Title: fliS2 Flagellar protein FliS2, Clostridioides difficile [Q18CX1]

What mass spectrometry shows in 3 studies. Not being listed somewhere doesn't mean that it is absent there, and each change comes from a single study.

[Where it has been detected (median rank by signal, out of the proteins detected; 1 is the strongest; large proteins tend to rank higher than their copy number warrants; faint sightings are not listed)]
- cultured cells: #150 of 1600 (1 study)

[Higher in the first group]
- Clostridioides difficile ATCC 9689 cells grown in RCM medium in a transwell bottom chamber | co-culture with Bifidobacterium longum (separated by transwell membrane, 10 h) vs monoculture | 3.6-fold (n=4)
- Clostridioides difficile 630 grown anaerobically in mGAM medium | co-culture with Agathobacter rectalis vs mono-culture | 1.8-fold (n=4)